Sus scrofa Adhesion G protein-coupled receptor L3 (ADGRL3)

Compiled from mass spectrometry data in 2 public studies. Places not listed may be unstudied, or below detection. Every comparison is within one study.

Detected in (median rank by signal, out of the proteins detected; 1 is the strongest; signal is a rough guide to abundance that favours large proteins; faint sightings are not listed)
* cerebral cortex; no. 2800 of 4600 (1 study)
* caudate nucleus; no. 3200 of 5100 (1 study)
* anterior pituitary cells; no. 3900 of 6400 (1 study)